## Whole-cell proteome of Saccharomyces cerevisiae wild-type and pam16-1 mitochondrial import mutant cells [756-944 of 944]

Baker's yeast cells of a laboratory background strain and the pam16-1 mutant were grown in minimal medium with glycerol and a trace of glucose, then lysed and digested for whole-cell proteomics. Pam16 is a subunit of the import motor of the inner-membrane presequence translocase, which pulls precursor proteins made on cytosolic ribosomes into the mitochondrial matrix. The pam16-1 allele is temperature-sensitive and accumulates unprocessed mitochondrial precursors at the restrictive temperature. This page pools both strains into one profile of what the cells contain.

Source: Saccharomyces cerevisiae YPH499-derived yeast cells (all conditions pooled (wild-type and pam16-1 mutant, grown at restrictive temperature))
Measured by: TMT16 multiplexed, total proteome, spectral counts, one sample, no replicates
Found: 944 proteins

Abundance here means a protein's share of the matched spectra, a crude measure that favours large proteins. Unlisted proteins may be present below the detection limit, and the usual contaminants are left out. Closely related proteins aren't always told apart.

| gene | protein id | protein name | share (%) |
| --- | --- | --- | --- |
| PIB2 | P53191 | Glutamine sensor PIB2 | 0.027 |
| DUO1 | P53168 | DASH complex subunit DUO1 | 0.027 |
| ARI1 | P53111 | NADPH-dependent aldehyde reductase ARI1 | 0.027 |
| SKP1 | P52286 | Suppressor of kinetochore protein 1 | 0.027 |
| TOH1 | P46992 | Probable circularly permuted 1,3-beta-glucanase YJL171C | 0.027 |
| PFD1 | P46988 | Prefoldin subunit 1 | 0.027 |
| WWM1 | P43582 | WW domain-containing protein WWM1 | 0.027 |
| MRPL49 | P40858 | Large ribosomal subunit protein bL21m | 0.027 |
| LSM4 | P40070 | LSM complex subunit LSM4 | 0.027 |
| HMO1 | Q03973 | High mobility group protein 1 | 0.027 |
| ADE13 | Q05911 | Adenylosuccinate lyase | 0.027 |
| MED11 | Q99278 | Mediator of RNA polymerase II transcription subunit 11 | 0.027 |
| UTR4 | P32626 | Enolase-phosphatase E1 | 0.027 |
| PTC7 | P38797 | Protein phosphatase 2C homolog 7, mitochondrial | 0.027 |
| PAF1 | P38351 | RNA polymerase II-associated protein 1 | 0.027 |
| MRP21 | P38175 | Small ribosomal subunit protein bS21m | 0.027 |
| RIB1 | P38066 | GTP cyclohydrolase-2 | 0.027 |
| YCR087C-A | P37263 | UPF0743 protein YCR087C-A | 0.027 |
| MRPL17 | P36528 | Large ribosomal subunit protein mL46 | 0.027 |
| MRPL15 | P36523 | Large ribosomal subunit protein mL57 | 0.027 |
| MRPL4 | P36517 | Large ribosomal subunit protein uL29m | 0.027 |
| SPT4 | P32914 | Transcription elongation factor SPT4 | 0.027 |
| ERG20 | P08524 | Farnesyl pyrophosphate synthase | 0.027 |
| TIM23 | P32897 | Mitochondrial import inner membrane translocase subunit TIM23 | 0.027 |
| RAD23 | P32628 | UV excision repair protein RAD23 | 0.027 |
| RML2 | P32611 | Large ribosomal subunit protein uL2m | 0.027 |
| SEC31 | P38968 | Protein transport protein SEC31 | 0.027 |
| MRP20 | P32387 | Large ribosomal subunit protein uL23m | 0.027 |
| YKL033W-A | Q86ZR7 | Probable pseudouridine-5'-phosphatase YKL033W-A | 0.027 |
| MRPL9 | P31334 | Large ribosomal subunit protein uL3m | 0.027 |
| ERV1 | P27882 | Mitochondrial FAD-linked sulfhydryl oxidase ERV1 | 0.027 |
| MRPL20 | P22354 | Large ribosomal subunit protein mL58 | 0.027 |
| FAS2 | P19097 | Fatty acid synthase subunit alpha | 0.027 |
| PYC1/PYC2 | P11154 | Pyruvate carboxylase 1 | 0.027 |
| TUB1/TUB3 | P09733 | Tubulin alpha-1 chain | 0.027 |
| SOL2 | P37262 | 6-phosphogluconolactonase-like protein 2 | 0.027 |
| SNZ3 | P43545 | Probable pyridoxal 5'-phosphate synthase subunit SNZ3 | 0.027 |
| SUP35 | P05453 | Eukaryotic peptide chain release factor GTP-binding subunit | 0.027 |
| PRT1 | P06103 | Eukaryotic translation initiation factor 3 subunit B | 0.027 |
| RPB11 | P38902 | DNA-directed RNA polymerase II subunit RPB11 | 0.027 |
| MRP4 | P32902 | Small ribosomal subunit protein uS2m | 0.027 |
| ASP1 | P38986 | L-asparaginase 1 | 0.027 |
| DID2 | P69771 | Vacuolar protein-sorting-associated protein 46 | 0.027 |
| YDR262W | Q12331 | FAS1 domain-containing protein YDR262W | 0.027 |
| SFM1 | Q12314 | Protein arginine N-methyltransferase SFM1 | 0.027 |
| GRE2 | Q12068 | NADPH-dependent methylglyoxal reductase GRE2 | 0.027 |
| SLF1 | Q12034 | Protein SLF1 | 0.027 |
| NOP6 | Q07623 | Nucleolar protein 6 | 0.027 |
| PBP4 | Q07362 | Protein PBP4 | 0.027 |
| ADH6 | Q04894 | NADP-dependent alcohol dehydrogenase 6 | 0.027 |
| HPT1 | Q04178 | Hypoxanthine-guanine phosphoribosyltransferase | 0.027 |
| MRP51 | Q02950 | Small ribosomal subunit protein bS1m | 0.027 |
| RNY1 | Q02933 | Ribonuclease T2-like | 0.027 |
| PET191 | Q02772 | Mitochondrial protein PET191 | 0.027 |
| YMR124W | P39523 | Uncharacterized protein YMR124W | 0.027 |
| DST1 | P07273 | Transcription elongation factor S-II | 0.027 |
| IGO1 | P53897 | mRNA stability protein IGO1 | 0.027 |
| SIM1/SUN4 | P40472 | Probable secreted beta-glucosidase SIM1 | 0.027 |
| DSE4 | P53753 | Glucan endo-1,3-beta-D-glucosidase 1 | 0.027 |
| GUS1 | P46655 | Glutamate--tRNA ligase, cytoplasmic | 0.027 |
| FIP1 | P45976 | Pre-mRNA polyadenylation factor FIP1 | 0.027 |
| HCH1 | P53834 | Hsp90 co-chaperone HCH1 | 0.027 |
| IRC24 | P40580 | Benzil reductase ((S)-benzoin forming) IRC24 | 0.027 |
| QRI1 | P43123 | UDP-N-acetylglucosamine pyrophosphorylase | 0.027 |
| YJL068C | P40363 | S-formylglutathione hydrolase | 0.027 |
| LSM5 | P40089 | LSM complex subunit LSM5 | 0.027 |
| NUG1 | P40010 | Nuclear GTP-binding protein NUG1 | 0.027 |
| BOL3 | P39724 | BolA-like protein 3 | 0.027 |
| BDH1 | P39714 | (R,R)-butanediol dehydrogenase | 0.027 |
| HAA1 | Q12753 | Transcriptional activator HAA1 | 0.02 |
| HTL1 | Q9URQ5 | High temperature lethal protein 1 | 0.02 |
| DDP1 | Q99321 | Diphosphoinositol polyphosphate phosphohydrolase DDP1 | 0.02 |
| PCC1 | Q3E833 | EKC/KEOPS complex subunit PCC1 | 0.02 |
| YJL133C-A | Q3E7A3 | Uncharacterized protein YJL133C-A | 0.02 |
| ZPS1 | Q12512 | Protein ZPS1 | 0.02 |
| FSH2 | Q05015 | Family of serine hydrolases 2 | 0.02 |
| PDH1 | Q12428 | Probable 2-methylcitrate dehydratase | 0.02 |
| ISA2 | Q12425 | Iron-sulfur assembly protein 2 | 0.02 |
| MCT1 | Q12283 | Malonyl CoA-acyl carrier protein transacylase, mitochondrial | 0.02 |
| TAF10 | Q12030 | SAGA complex/transcription factor TFIID complex subunit TAF10 | 0.02 |
| TCO89 | Q08921 | Target of rapamycin complex 1 subunit TCO89 | 0.02 |
| SIL1 | Q08199 | Nucleotide exchange factor SIL1 | 0.02 |
| YDL086W | Q07505 | Putative carboxymethylenebutenolidase | 0.02 |
| PEX19 | Q07418 | Peroxisomal membrane protein import receptor PEX19 | 0.02 |
| UBX5 | Q06682 | UBX domain-containing protein 5 | 0.02 |
| YPR148C | Q06523 | Uncharacterized protein YPR148C | 0.02 |
| ATP17 | Q06405 | ATP synthase subunit f, mitochondrial | 0.02 |
| PBA1 | Q05778 | Proteasome chaperone 1 | 0.02 |
| PAL1 | Q05518 | Protein PAL1 | 0.02 |
| ASM4 | Q05166 | Nucleoporin ASM4 | 0.02 |
| SDO1 | Q07953 | Ribosome maturation protein SDO1 | 0.02 |
| AIM19 | P40502 | Altered inheritance of mitochondria protein 19, mitochondrial | 0.02 |
| IMD4 | P50094 | Inosine-5'-monophosphate dehydrogenase 4 | 0.02 |
| RPL21B | Q12672 | Large ribosomal subunit protein eL21B | 0.02 |
| SPO24 | Q3E752 | Sporulation protein 24 | 0.02 |
| COX17 | Q12287 | Cytochrome c oxidase copper chaperone | 0.02 |
| DAP1 | Q12091 | Damage response protein 1 | 0.02 |
| SDH5 | Q08230 | Succinate dehydrogenase assembly factor 2, mitochondrial | 0.02 |
| GIM5 | Q04493 | Prefoldin subunit 5 | 0.02 |
| ATP18 | P81450 | ATP synthase subunit J, mitochondrial | 0.02 |
| NCE103 | P53615 | Carbonic anhydrase | 0.02 |
| YGR021W | P53212 | Probable transcriptional regulatory protein HAH1 | 0.02 |
| XPT1 | P47165 | Xanthine phosphoribosyltransferase 1 | 0.02 |
| GRX3 | Q03835 | Monothiol glutaredoxin-3 | 0.02 |
| SOL3 | P38858 | 6-phosphogluconolactonase 3 | 0.02 |
| OTU2 | P38747 | OTU domain-containing protein 2 | 0.02 |
| TSL1 | P38427 | Trehalose synthase complex regulatory subunit TSL1 | 0.02 |
| TRM2 | P33753 | tRNA (uracil(54)-C(5))-methyltransferase | 0.02 |
| RPA12 | P32529 | DNA-directed RNA polymerase I subunit RPA12 | 0.02 |
| MET22 | P32179 | 3'(2'),5'-bisphosphate nucleotidase | 0.02 |
| MRP17 | P28778 | Small ribosomal subunit protein bS6m | 0.02 |
| PRP45 | P28004 | Pre-mRNA-processing protein 45 | 0.02 |
| MRPL44 | P19956 | Large ribosomal subunit protein mL53 | 0.02 |
| RAP1 | P11938 | DNA-binding protein RAP1 | 0.02 |
| RPL15A/RPL15B | P05748 | Large ribosomal subunit protein eL15A | 0.02 |
| ARG4 | P04076 | Argininosuccinate lyase | 0.02 |
| VAR1 | P02381 | Small ribosomal subunit protein uS3m | 0.02 |
| STF1 | P01098 | F(1)-ATPase inhibitor STF1, mitochondrial | 0.02 |
| SEM1 | O94742 | 26S proteasome complex subunit SEM1 | 0.02 |
| RPL22B | P56628 | Large ribosomal subunit protein eL22B | 0.02 |
| GPX2 | P38143 | Glutathione peroxidase-like peroxiredoxin 2 | 0.02 |
| RRB1 | Q04225 | Ribosome assembly protein RRB1 | 0.02 |
| SEC9 | P40357 | Protein transport protein SEC9 | 0.02 |
| RSM28 | Q03430 | Small ribosomal subunit protein mS46 | 0.02 |
| ARO7 | P32178 | Chorismate mutase | 0.02 |
| MRPL28 | P36527 | Large ribosomal subunit protein mL40 | 0.02 |
| MRPL11 | P36521 | Large ribosomal subunit protein uL10m | 0.02 |
| MRPL10 | P36520 | Large ribosomal subunit protein uL15m | 0.02 |
| DID4 | P36108 | DOA4-independent degradation protein 4 | 0.02 |
| PSG1 | P36081 | PMA1 stabilization in the Golgi protein 1 | 0.02 |
| MIA40 | P36046 | Mitochondrial intermembrane space import and assembly protein 40 | 0.02 |
| SIS2 | P36024 | Phosphopantothenoylcysteine decarboxylase subunit SIS2 | 0.02 |
| MRPL38 | P35996 | Large ribosomal subunit protein uL14m | 0.02 |
| MKS1 | P34072 | Negative regulator of RAS-cAMP pathway | 0.02 |
| SLA1 | P32790 | Actin cytoskeleton-regulatory complex protein SLA1 | 0.02 |
| SFA1 | P32771 | S-(hydroxymethyl)glutathione dehydrogenase | 0.02 |
| CDC12 | P32468 | Cell division control protein 12 | 0.02 |
| ASF1 | P32447 | Histone chaperone ASF1 | 0.02 |
| ARP2 | P32381 | Actin-related protein 2 | 0.02 |
| SYP1 | P25623 | Suppressor of yeast profilin deletion | 0.02 |
| SGF11 | Q03067 | SAGA complex subunit SGF11 | 0.02 |
| SRO9 | P25567 | RNA-binding protein SRO9 | 0.02 |
| NFS1 | P25374 | Cysteine desulfurase, mitochondrial | 0.02 |
| SRM1 | P21827 | Guanine nucleotide exchange factor SRM1 | 0.02 |
| GLN3 | P18494 | Nitrogen regulatory protein GLN3 | 0.02 |
| ABF1 | P14164 | ARS-binding factor 1 | 0.02 |
| HEM2 | P05373 | Delta-aminolevulinic acid dehydratase | 0.02 |
| THS1 | P04801 | Threonine--tRNA ligase, cytoplasmic | 0.02 |
| ADE8 | P04161 | Phosphoribosylglycinamide formyltransferase | 0.02 |
| REP2 | P03872 | Partitioning protein REP2 | 0.02 |
| MDM35 | O60200 | Mitochondrial distribution and morphology protein 35 | 0.02 |
| RPN13 | O13563 | 26S proteasome regulatory subunit RPN13 | 0.02 |
| CYC7 | P00045 | Cytochrome c isoform 2 | 0.02 |
| GDH3 | P39708 | NADP-specific glutamate dehydrogenase 2 | 0.02 |
| SSB2 | P40150 | Ribosome-associated molecular chaperone SSB2 | 0.02 |
| ATG42 | P38109 | Vacuolar serine-type carboxypeptidase ATG42 | 0.02 |
| ATG8 | P38182 | Autophagy-related protein 8 | 0.02 |
| YBL036C | P38197 | Pyridoxal phosphate homeostasis protein | 0.02 |
| ZTA1 | P38230 | Probable quinone oxidoreductase | 0.02 |
| ISU1/ISU2 | Q03020 | Iron sulfur cluster assembly protein 1, mitochondrial | 0.02 |
| NUP100 | Q02629 | Nucleoporin NUP100/NSP100 | 0.02 |
| SMD1 | Q02260 | Small nuclear ribonucleoprotein Sm D1 | 0.02 |
| HHT1 | P61830 | Histone H3 | 0.02 |
| UBX4 | P54730 | UBX domain-containing protein 4 | 0.02 |
| SAM50 | P53969 | Sorting assembly machinery 50 kDa subunit | 0.02 |
| INN1 | P53901 | Ingression protein 1 | 0.02 |
| RTT102 | P53330 | Regulator of Ty1 transposition protein 102 | 0.02 |
| YGR250C | P53316 | Uncharacterized RNA-binding protein YGR250C | 0.02 |
| YGR054W | P53235 | Eukaryotic translation initiation factor 2A | 0.02 |
| YGL242C | P53066 | Ankyrin repeat-containing protein YGL242C | 0.02 |
| UBC13 | P52490 | Ubiquitin-conjugating enzyme E2 13 | 0.02 |
| YML6 | P51998 | Large ribosomal subunit protein uL4m | 0.02 |
| PUS4 | P48567 | tRNA pseudouridine synthase 4 | 0.02 |
| RSM7 | P47150 | Small ribosomal subunit protein uS7m | 0.02 |
| NET1 | P47035 | Nucleolar protein NET1 | 0.02 |
| RPA34 | P47006 | DNA-directed RNA polymerase I subunit RPA34 | 0.02 |
| TDA10 | P42938 | Probable ATP-dependent kinase TDA10 | 0.02 |
| MRPS18 | P42847 | Small ribosomal subunit protein uS11m | 0.02 |
| AGE2 | P40529 | ADP-ribosylation factor GTPase-activating protein effector protein 2 | 0.02 |
| HEM14 | P40012 | Protoporphyrinogen oxidase | 0.02 |
| RSP5 | P39940 | E3 ubiquitin-protein ligase RSP5 | 0.02 |
| TIF4632 | P39936 | Eukaryotic initiation factor 4F subunit p130 | 0.02 |
| NPT1 | P39683 | Nicotinate phosphoribosyltransferase | 0.02 |
| HRB1 | P38922 | Serine/arginine (SR)-type shuttling mRNA binding protein HRB1 | 0.02 |
| TDA11 | P38854 | Topoisomerase I damage affected protein 11 | 0.02 |
| RRF1 | P38771 | Ribosome-recycling factor, mitochondrial | 0.02 |
| SDS24 | P38314 | Protein SDS24 | 0.02 |
| EHT1 | P38295 | Medium-chain fatty acid ethyl ester synthase/esterase 2 | 0.02 |
| MIC10 | Q96VH5 | MICOS complex subunit MIC10 | 0.02 |